Transcription factor IIIB 60 kDa subunit (brf1), Schizosaccharomyces pombe

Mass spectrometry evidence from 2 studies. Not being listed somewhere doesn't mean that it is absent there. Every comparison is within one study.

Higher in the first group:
• Schizosaccharomyces pombe whole-cell lysates; phosphate-free medium for 12 h vs before starvation: 1.6×
• Schizosaccharomyces pombe whole-cell lysates; phosphate-free medium for 24 h vs before starvation: 1.5×

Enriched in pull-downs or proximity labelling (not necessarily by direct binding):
• anti-GFP pull-downs of MNase-solubilized chromatin from fission yeast cells; GFP-CENP-A (Cnp1) pull-down vs untagged control: 430× (n=4)
• anti-HA pull-downs from fission yeast cells; Ino80-3HA pull-down vs untagged control: quantified only in Ino80-HA bait (n=3)